Danio rerio abcg2a, ATP-binding cassette, sub-family G (WHITE), member 2a [A0A0J9YJL0]

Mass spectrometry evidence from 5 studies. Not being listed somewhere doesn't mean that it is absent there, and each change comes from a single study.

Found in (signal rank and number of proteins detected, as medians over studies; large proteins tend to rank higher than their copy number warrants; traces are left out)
* liver; no. 1200 of 5200 (1 study)
* gastrointestinal tract; no. 790 of 1700 (1 study)
* larva; no. 2200 of 6000 (1 study)
* larval trunk; no. 3400 of 5700 (1 study)
* sperm; no. 3200 of 4700 (1 study)